**nuclear receptor corepressor 1 (Ncor1) in Cavia porcellus**

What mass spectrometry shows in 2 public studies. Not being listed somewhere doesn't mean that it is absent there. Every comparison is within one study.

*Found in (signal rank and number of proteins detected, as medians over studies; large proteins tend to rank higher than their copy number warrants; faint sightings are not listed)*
retina  rank 2000 of 6600 (1 study)

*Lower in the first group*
aortic constriction plus isoproterenol heart failure vs sham control [left ventricle free wall of guinea pig hearts]: 1.3x (n=4)

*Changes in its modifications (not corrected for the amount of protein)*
S1469 phosphorylation (XP_023419289.1): aortic constriction plus isoproterenol heart failure vs sham control [left ventricle free wall of guinea pig hearts]: 1.4x higher (n=4)